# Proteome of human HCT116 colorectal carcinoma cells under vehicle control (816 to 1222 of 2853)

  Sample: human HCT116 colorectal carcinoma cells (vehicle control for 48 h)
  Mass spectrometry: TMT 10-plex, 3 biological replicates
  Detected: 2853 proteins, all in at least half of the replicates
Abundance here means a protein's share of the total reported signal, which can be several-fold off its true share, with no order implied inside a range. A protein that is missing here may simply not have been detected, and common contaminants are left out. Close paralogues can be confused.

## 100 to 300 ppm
ABCD3; ABCF1; ABCF2; ABHD14B; ACACA; ACAT1; ACO2; ACP1; ACTR1A/ACTR1B; ADSL; AGPS; AIFM1; AKR1B1; AKR7A2; ALDH3A2; ALDH9A1; ANXA7.
AP2M1; AP3M1; AP3S1; APRT; ARF6; ARL1; ARL3; ARPC1B; ATP1B1; ATP5F1D; ATP5ME; ATP5PB; ATP5PF; ATP6V1A; ATP6V1C1; ATXN2L; BAG2.
BAG6; BAIAP2; BAZ1B; BCCIP; BOP1; BTF3; CAB39; CAMK2D/CAMK2A/CAMK2G/…; CAPZA2; CARM1; CAST; CAV1; CCDC124; CCDC47; CCDC6; CCDC86; CD2AP.
CD9; CDC42; CDK2; CDV3; CIRBP; CLIC4; CLTA; CMBL; CNBP; CNN2; CNN3; CNOT1; CNPY2; COLGALT1; COPS4; CORO1B; COX5B.
COX6C; COX7A2; CPSF3; CPSF6; CPT1A; CSNK2B; CSTB; CSTF2/CSTF2T; CTNNB1; CTSB; CUL4B; CYC1; CYFIP1; CYRIB; DAD1; DAP3; DBN1.
DCTN1; DCTPP1; DCXR; DDX19A/DDX19B; DDX23; DDX24; DDX27; DDX47; DHCR24; DIABLO; DLST; DNAAF5; DNAJA1; DNAJC9; DPP3; DUT; DYNLL1.
EBNA1BP2; ECH1; ECPAS; EDC4; EFHD2; EHD1; EIF1; EIF2A; EIF2AK2; EIF3K; EIF5; EIF6; ELAC2; EMG1; EPCAM; EPHX1; ERH.
ERLIN1; ERP44; ESF1; FAF2; FAM120A; FARSA; FAT1; FAU; FDPS; FDXR; FKBP3; FLII; FLNC; FUBP3; G3BP2; GCLC; GCLM.
GET3; GNB2/GNB4; GNL1; GNPDA1; GPS1; GRHPR; GRPEL1; GRSF1; GSN; GSPT1/GSPT2; GSS; GTF2F1; GTPBP4; GTSF1; H1-0; HAT1; HBS1L.
HCFC1; HDAC1; HECTD1; HEXB; HMGA1; HMGB3; HNRNPUL1; HPCAL1; HSD17B11; HSD17B12; IDH3B; IGF2R; IMPA1; IPO4; ITPR3; ITPRID2; KPNA3.
LGALS3; LMAN1; LRPAP1; LRRC47; LSM6; MAD2L1; MANF; MAP2K1; MAP2K2; MAT2B; MBNL1; MCMBP; MESD; METAP1; MIF; MRPL1; MRPL12.
MRPL15; MRPL35; MRPS27; MSH6; MSI2; MT-CO2; MTHFD1L; MTPN; MTREX; MYG1; MYO6; NAA10/NAA11; NCAPD2; NDUFS2; NDUFV1; NHLRC2; NIBAN2.
NIT2; NLN; NMD3; NME1; NMT1; NOC4L; NOL11; NOMO3/NOMO1/NOMO2; NQO1; NSUN2; NUDCD1; NUDT21; NUP160; NUP210; NUP50; NUP98; OTUB1.
PAFAH1B3; PAK1IP1; PAK2; PALLD; PBDC1; PBK; PCBD1; PCMT1; PCYOX1; PDAP1; PDCD6; PDHA1; PDHB; PDS5A; PES1; PFAS; PFDN1.
PFDN2; PGLS; PGM3; PGRMC1; PITPNA; PLAA; PLCB3; PNN; PNPO; POLDIP2; POLR1C; POLR2A; POR; PPA2; PPAT; PPIH; PPME1.
PPP1R2B/PPP1R2; PPP2R2A; PPP3CA; PPP3R1; PPP5C; PPT1; PRKACB; PRPF4; PRPS1; PSIP1; PSMB2; PSMB3; PSMD14; PSMD4; PSMG1; PTCD3; PTGES2.
PTK7; PTMA; PTMS; PTPN1; PTPN11; PYGB; RAB13; RAB14; RAB18; RAB6A/RAB6B; RAP1GDS1; RBM12; RBM39; RBM4/RBM4B; RBM8A; RBP1; RDX.
RER1; RFC5; RO60; ROCK2; RPL29; RPL38; RPL7L1; RPP30; RPS27; RRP1B; RRP9; RTN4; S100A13; S100A4; SAMM50; SBDS; SDHB.
SEC13; SEC23IP; SEPTIN7; SERPINB6; SERPINB9; SFXN1; SLC16A1; SLC25A6; SLC2A1; SLC38A2; SMC2; SNRPA; SNRPF; SNRPN/SNRPB; SNW1; SNX2; SNX6.
SON; SPR; SRM; SRP14; SRP54; SRP9; SRRM1; SRSF7; SSBP1; SSR4; STAU1; STK24; STK39; STT3B; STXBP2; SUCLA2; SUCLG2.
SUMO1P1/SUMO1; SUMO3/SUMO2/SUMO4; SUPT5H; SUPT6H; SYMPK; TBCB; TBCD; TCEA1; TCOF1; TECR; TES; TFAM; TFG; THOC2; TIAL1; TIMM44; TK1.
TKFC; TM9SF2; TMED7; TMED9; TMEM33; TMOD3; TMX1; TOMM22; TRA2B; TRIM33; TRIM72; TSR1; TTC1; TUBA4A; TUBB3; TWF1; U2AF1.
UBA6; UBE2E1; UBE2H; UBE2L3/UBE2L5; UBE2M; UBE2O; UBQLN1; UBR4; UBTF; UCHL5; UFC1; UFD1; UGGT1; UHRF1; UMPS; UQCRB; UQCRFS1/UQCRFS1P1.
UQCRQ; USP10; USP11; USP14; UTP11; UTP14A; VAPB; VPS26A; VTA1; WARS1; WDR43; WDR5; WDR75; WDR77; XPO5; ZC3HAV1.